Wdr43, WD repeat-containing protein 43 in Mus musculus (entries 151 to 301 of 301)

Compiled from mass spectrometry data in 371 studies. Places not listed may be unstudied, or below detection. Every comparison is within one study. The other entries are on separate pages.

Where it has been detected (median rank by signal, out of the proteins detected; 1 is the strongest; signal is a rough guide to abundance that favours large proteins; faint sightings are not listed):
- Paneth cells; rank 2800 of 4600 (1 study)
- liver; rank 3300 of 6400 (29 studies, middle half 2600 to 3900)
- cortical neurons; rank 3100 of 5800 (6 studies, 2900 to 3600)
- lung; rank 3800 of 8200 (6 studies, 2500 to 5100)
- bone marrow; rank 3600 of 7600 (2 studies, 3100 to 4200)
- pancreatic islets; rank 3500 of 7200 (4 studies, 3100 to 4100)
- paw skin; rank 3500 of 6900 (2 studies, 3100 to 3900)
- distal colon; rank 3300 of 6000 (1 study)
- proximal colon; rank 3300 of 5900 (1 study)
- spinal cord neural stem cells; rank 3200 of 5400 (1 study)
- retinal progenitor cells; rank 3000 of 4700 (1 study)
- blood myeloid cells; rank 3500 of 6000 (1 study)
- round spermatids; rank 3500 of 6100 (2 studies)
- peritoneal exudate cells; rank 3100 of 4700 (1 study)
- late 2-cell embryo; rank 3200 of 5200 (2 studies, 3000 to 3500)
- colon (Mus musculus with Citrobacter rodentium); rank 3100 of 4700 (1 study)
- liver-recruited macrophages; rank 3100 of 4600 (1 study)
- cardiomyocytes; rank 3300 of 5500 (1 study)
- forearm bone; rank 3600 of 6400 (1 study)
- lung fibroblasts; rank 3800 of 7100 (1 study)
- calvarial osteoblasts; rank 3200 of 4800 (1 study)
- mini-oocytes; rank 3600 of 6000 (1 study)
- pelvis; rank 3700 of 6100 (1 study)
- splenic red pulp macrophages; rank 3800 of 6400 (1 study)
- stomach; rank 4300 of 8000 (2 studies, 3800 to 4700)
- cultured microglia; rank 4000 of 7000 (1 study)
- skin fibroblasts; rank 3500 of 5400 (1 study)
- epididymal white adipose tissue; rank 4100 of 6700 (2 studies, 3700 to 4500)
- primary neurons; rank 4800 of 9200 (1 study)
- kidney tubules; rank 4100 of 6600 (1 study)
- heart; rank 4100 of 6200 (2 studies, 3700 to 4400)
- liver sinusoidal endothelial cells; rank 4200 of 6500 (1 study)
- thoracic aorta; rank 4700 of 7900 (1 study)
- hypothalamus; rank 4100 of 6000 (1 study)
- hippocampal neurons; rank 4600 of 7300 (2 studies, 4300 to 4800)
- gonadal white adipocytes; rank 4700 of 7600 (1 study)
- striatum; rank 5100 of 8800 (1 study)
- skeletal muscle; rank 4700 of 7500 (2 studies, 4000 to 5500)
- retina; rank 4900 of 7700 (1 study)
- subcutaneous adipose tissue; rank 5300 of 8700 (1 study)
- brown adipose tissue; rank 4800 of 7000 (2 studies, 4200 to 5400)
- brain; rank 5600 of 9400 (3 studies, 5100 to 6500)
- visceral adipose tissue; rank 5500 of 8700 (1 study)
- large intestine; rank 5100 of 7300 (1 study)
- hippocampus; rank 5500 of 8400 (1 study)

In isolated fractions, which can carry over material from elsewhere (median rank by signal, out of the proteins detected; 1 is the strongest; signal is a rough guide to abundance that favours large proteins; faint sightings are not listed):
- pluripotent stem cells, chromatin; rank 150 of 5600 (1 study)
- embryonic stem cells, mitotic chromosomes; rank 170 of 3100 (1 study)
- embryonic stem cells, chromatin; rank 200 of 3400 (6 studies, 28 to 490)
- leptotene/zygotene spermatocytes, chromatin; rank 180 of 1700 (1 study)
- early differentiated embryonic stem cells, chromatin; rank 410 of 4200 (1 study)
- embryonic stem cells, nucleus; rank 490 of 4200 (3 studies, 270 to 980)
- epiblast stem cells, chromatin; rank 510 of 4000 (1 study)
- embryonic stem cells, nuclear extract; rank 600 of 3800 (1 study)
- embryonic fibroblasts, chromatin gradient fraction 2; rank 540 of 1900 (1 study)
- mesothelial cells, membranes; rank 1000 of 6000 (1 study)
- C2C12 cells, nucleus; rank 1000 of 5800 (1 study)
- hepatic stellate cells, membranes; rank 980 of 3900 (1 study)
- stem cells, chromatin; rank 1100 of 4600 (1 study)
- small intestinal epithelial cells, membranes; rank 1900 of 6400 (1 study)
- bone marrow, membranes; rank 2400 of 8500 (1 study)

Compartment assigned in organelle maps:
- nucleus, non-chromatin; E14TG2a cells
- nucleus, including nuclear pore complex; cortical neurons
- nuclear pore complex/nuclear; primary neurons
- nucleus; liver

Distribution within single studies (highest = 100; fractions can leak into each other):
- blastocyst 100, morula 80, MII oocytes 71, 8-cell embryo 70, down to late 2-cell embryo 31
- BV-2 cells 100, microglia 36, cultured microglia 14
- fractions of neural stem cells: nucleus 100, whole 10, cytosol 6
- fractions of 4T1 cells: small extracellular vesicles 100, 2800 g pellet 82, large extracellular vesicles 60, blebbisomes 45, down to motile vesicles 12

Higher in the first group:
- mouse oocytes and preimplantation embryos; 8-cell embryo vs 4-cell embryo: 1.8-fold (n=3)
- primary B cells from mouse lymph nodes, activated in culture; LPS + IL-4 stimulation vs naive: 3.3-fold (n=3)
- primary B cells from mouse lymph nodes; activated vs naive: 2.7-fold (n=3)
- CD19+ B cells sorted from lymph nodes of adult C57BL/6 mice; LPS and IL-4 (24 h) vs naive: 2.5-fold (n=3)
- splenic CD23+ B cells from mice, purified and stimulated in vitro; TLR9 ligand added vs none, in wild-type B cells stimulated with anti-IgM and anti-CD40: 1.3-fold (n=4)
- B cells purified from lymph nodes of adult C57BL/6 mice; anti-CD40 + IL-4 (40 h) vs naive: 2.1-fold (n=3)
- B cells purified from lymph nodes of adult C57BL/6 mice; anti-IgM (40 h) vs naive: 2-fold (n=3)
- B cells purified from lymph nodes of adult C57BL/6 mice; anti-IgM + anti-CD40 (40 h) vs naive: 2.6-fold (n=3)
- B cells purified from lymph nodes of adult C57BL/6 mice; anti-IgM + anti-CD40 + IL-4 (40 h) vs naive: 2.4-fold (n=3)
- B cells purified from lymph nodes of adult C57BL/6 mice; anti-IgM + IL-4 (40 h) vs naive: 1.9-fold (n=3)
- blastocysts from C57BL/6J female x PWK/PhJ male mice, cultured in vitro from 8-cell embryos vs full-grown oocytes of C57BL/6J female mice; blastocyst vs full-grown oocyte: quantified only in Blastocyst (n=2)
- sorted CD45-intermediate B220-intermediate IgM-negative pro- and pre-B cell precursors from bone marrow of mice; leukemia with heterozygous mutant IL7R vs control pro/pre-B cells: 1.9-fold (n=3)
- sorted CD45-intermediate B220-intermediate IgM-negative pro- and pre-B cell precursors from bone marrow of mice; leukemia with homozygous mutant IL7R vs control pro/pre-B cells: 2.1-fold (n=3)
- primary CD4+ T cells from mice transduced with an empty vector; CD3/CD28 activation for 24 h vs non-stimulated, empty vector: 1.7-fold (n=4)
- primary CD4+ T cells from mice transduced with an empty vector; CD3/CD28 activation for 48 h vs non-stimulated, empty vector: 1.8-fold (n=4)
- CD8+ T cells from wild-type mice; CD3/CD28 stimulation for 48 h vs not stimulated, Foxk1 knockout: 1.6-fold (n=4)
- EpCAM+ colonic epithelial cells sorted from distal colon of C57BL/6 mice; wild-type C. rodentium-attached cells (6 dpi) vs uninfected: 1.7-fold (n=3)
- EpCAM+ colonic epithelial cells sorted from distal colon of C57BL/6 mice; CRM12 C. rodentium-attached cells (6 dpi) vs uninfected: 2-fold (n=3)
- mouse embryonic fibroblasts and early iPSC colonies during reprogramming with Yamanaka factors; CYLD-deficient vs wild-type, day 4 of reprogramming: 1.8-fold (n=3)
- mouse embryonic fibroblasts and early iPSC colonies during reprogramming with Yamanaka factors; day 3 vs day 0 of reprogramming, CYLD-deficient: 1.8-fold (n=3)
- RNA-crosslinked protein interface fraction (OOPS) of mouse iKras pancreatic ductal adenocarcinoma cells; Kras G12D induction (doxycycline 24 h) vs uninduced: 1.6-fold (n=6)
- immortalized mouse macrophages with CRISPR MARCKS knockout; LPS (24 h) vs untreated, in MARCKS knockout cells: 1.6-fold (n=3)
- intestinal epithelial cells isolated from the colon of mice; wild-type Citrobacter rodentium infection vs uninfected: 1.8-fold (n=2)
- kidney of adult male C57BL/6 mice; sepsis-associated acute kidney injury vs sepsis without kidney injury, both 24 h after LPS: 1.6-fold (n=6)
- kidney of male mice; ischemia-reperfusion injury vs sham, both on control diet: 1.7-fold (n=3)
- kidney of male mice; ischemia-reperfusion injury vs sham, both on methionine-deprived diet: 1.7-fold (n=3)
- liver of mice; liver-specific Lonp1 knockout vs wild type: 2.5-fold (n=3)
- mouse MBEC4 brain microvascular endothelial cells; low arginine vs normal arginine medium, both with DMSO: 1.9-fold (n=3)
- mouse MBEC4 brain microvascular endothelial cells; low arginine vs normal arginine medium, both with GCN2iB: 2-fold (n=3)
- mouse embryonic fibroblast (MEF) cells; osmotic stress (sucrose 450 mosm/L, 24 h) vs control medium, both mock transfected: 1.6-fold (n=5)
- allograft tumors of mouse melanoma cells grown in C57BL/6 mice; Ndufs4 knockout vs non-targeting control: 1.3-fold (n=4)
- naive CD4+ T cells purified from spleens of mice; 24 h activation with anti-CD3/CD28 vs resting, young mice: 2.1-fold (n=3)
- primary hepatocytes isolated from liver of adult male C57BL/6NTac mice and 2D-cultured vs liver of adult male C57BL/6NTac mice; 24 h 2D culture of primary hepatocytes vs whole liver: quantified only in Cultured 24 h (n=8)

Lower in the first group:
- splenic follicular B cells from mice, sorted and activated in culture with anti-IgM and IL-4 for 24 h; Myc knockout vs control: 2.2-fold (n=3)
- brain of C57BL/6J mice; 4 weeks vs 1 week of age: 2.4-fold (n=9)
- cultured Kras-driven mouse cancer cells (PMXS vector control line); 24 h starvation vs untreated: 1.4-fold (n=3)
- EpCAM+ colonic epithelial cells sorted from distal colon of C57BL/6 mice; C. rodentium-attached vs non-attached cells, wild-type infection at 6 dpi: 2-fold (n=3)
- EpCAM+ colonic epithelial cells sorted from distal colon of C57BL/6 mice; C. rodentium-attached vs non-attached cells, CRM12 infection at 6 dpi: 1.5-fold (n=3)
- chromatin purified by SPACE from 46C mouse embryonic stem cells; 2i + LIF medium vs serum + LIF medium: 1.8-fold (n=2)
- mouse EPP2 pancreatic cancer cells with doxycycline-induced Cas9; Ctu1 knockout vs control, both with 50 nM rapamycin: 1.7-fold (n=5)
- mouse EPP2 pancreatic cancer cells with doxycycline-induced Cas9; Elp3 knockout vs control, both with 50 nM rapamycin: 1.7-fold (n=5)
- mouse EPP2 pancreatic cancer cells with doxycycline-induced Cas9; 50 nM rapamycin (40 h) vs DMSO in Ctu1 knockout cells: 1.6-fold (n=5)
- mouse EPP2 pancreatic cancer cells with doxycycline-induced Cas9; 50 nM rapamycin (40 h) vs DMSO in Elp3 knockout cells: 1.5-fold (n=5)
- neutrophils differentiated from mouse Hoxb8 cells for 4 days vs mouse Hoxb8 cell-derived progenitors, before differentiation; day 4 neutrophils vs day 0 progenitors, control cells: 18-fold (n=3)
- mini-gut organoids grown from mouse Lgr5+ intestinal stem cells in Matrigel; differentiated enterocyte-like state (Wnt inhibition with IWP-2) vs crypt-like state (Wnt stimulation with CHIR99021): 4.2-fold (n=3)
- mini-gut organoids grown in Matrigel from mouse Lgr5+ intestinal stem cells; differentiated (Wnt inhibition, IWP-2) vs crypt-like (Wnt stimulation, CHIR99021): 4.1-fold (n=3)
- kidney of C57BL/6J mice; 4 weeks vs 1 week of age: 2-fold (n=10)
- liver of C57BL/6J mice; 4 weeks vs 1 week of age: 1.6-fold (n=10)
- cultured primary mouse mast cells; IL-4 vs untreated: 2-fold (n=4)
- cultured primary mouse mast cells; IgE and IL-4 vs untreated: 1.8-fold (n=4)
- cultured primary mouse mast cells; IgE and IL-33 vs untreated: 1.7-fold (n=4)
- cultured primary mouse mast cells; IL-4 and IL-33 vs untreated: 2.2-fold (n=4)
- cultured primary mouse mast cells; IgE, IL-4 and IL-33 vs untreated: 1.8-fold (n=4)
- mouse MH22a hepatoma cells; tirapazamine-resistant subline (kept in 5 µM tirapazamine) vs parental line: 1.4-fold (n=3)
- mouse NIH-3T3 fibroblasts; valinomycin vs vehicle: 1.8-fold (n=3)
- oocytes isolated from mouse ovaries; postnatal day 10 vs day 5: 1.9-fold (n=6)
- primary myoblasts isolated from mouse gastrocnemius muscle and expanded in culture; ERK inhibitor (24 h) vs DMSO: 2.1-fold (n=3)

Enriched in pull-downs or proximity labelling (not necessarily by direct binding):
- mitotic lysate pellet of metaphase-arrested mouse E14Tg2a embryonic stem cells; flow-sorted mitotic chromosomes vs mitotic lysate pellet: 5.2-fold (n=3)
- anti-TET1 ChIP-MS pull-downs from mouse embryonic stem cells grown in serum plus LIF; TET1 pull-down from wild-type cells vs Tet1 knockout cells: 3.1-fold (n=3)
- phagosome lumen proximity-labeling pull-downs from immortalized mouse bone marrow-derived macrophages; HRP-coated E. coli phagosome labeling vs unlabeled E. coli control: 2.9-fold (n=3)
- anti-EED pull-downs from mouse trophoblast stem cells; EED pull-down from wild-type vs Eed knockout cells: quantified only in wild type (n=3)

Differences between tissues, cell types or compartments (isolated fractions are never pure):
- extracellular vesicles from mouse 4T1 breast cancer cells; MoVes vs small EVs: 7.4-fold lower (n=3)
- extracellular vesicles from mouse 4T1 breast cancer cells; MoVes vs large EVs: 5.7-fold lower (n=3)
- Mus musculus; brain capillary fraction vs whole brain lysate: 3.3-fold higher (n=4)
- Mus musculus; villi vs crypts, both pair-fed: 2.8-fold lower (n=7)
- Mus musculus; kidney vs brain: 1.5-fold higher (n=2)
- Mus musculus nuclear extract; kidney vs liver, ZT4: 3-fold lower (n=3)
- Mus musculus nuclear extract; kidney vs liver, ZT7: 2.1-fold lower (n=3)
- Mus musculus nuclear extract; kidney vs liver, ZT10: 2.1-fold lower (n=3)
- Mus musculus; Lgr5-high cells vs Lgr5-low cells: 1.6-fold higher (n=12)
- Mus musculus; liver vs brain: 1.6-fold higher (n=2)
- Mus musculus nuclear extract; lung vs liver, ZT7: 7.9-fold lower (n=3)
- mouse neural stem cells; nucleus vs whole cell input: 9.8-fold higher (n=4)
- mouse neural stem cells; nucleus vs cytosol: 15-fold higher (n=4)
- Mus musculus; pDC vs cDC1: 1.7-fold lower (n=4)
- Mus musculus; preCFU-E vs preMegE, both wild type: 1.7-fold higher (n=3)
- Mus musculus T-cell blasts; TIS vs parental cell lysate: 29-fold lower (n=3)
- Mus musculus T-cell blasts; TIS vs parental cell lysate: 3.4-fold lower (n=3)
- Mus musculus T-cell blasts; exosomes vs parental cell lysate: 3.9-fold lower (n=3)

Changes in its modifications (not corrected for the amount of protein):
- S588 phosphorylation (Q6ZQL4): mouse Ba/F3 pro-B cells expressing JAK2; JAK2 V617F vs wild-type JAK2, both untreated: 3.1-fold lower (n=4)
- S657 phosphorylation (Q6ZQL4): mouse Ba/F3 cells expressing FLT3-ITD with the insertion in the tyrosine kinase domain; quizartinib (24 h) vs untreated: 6.2-fold higher (n=4)
- S658 phosphorylation (Q6ZQL4): mouse Ba/F3 pro-B cells expressing JAK2 V617F; MEK inhibitor vs DMSO: 1.5-fold higher (n=4)
- S85 phosphorylation (Q6ZQL4): mouse Ba/F3 pro-B cells expressing JAK2; ruxolitinib and EPO vs EPO alone, wild-type JAK2: 3.6-fold lower (n=4)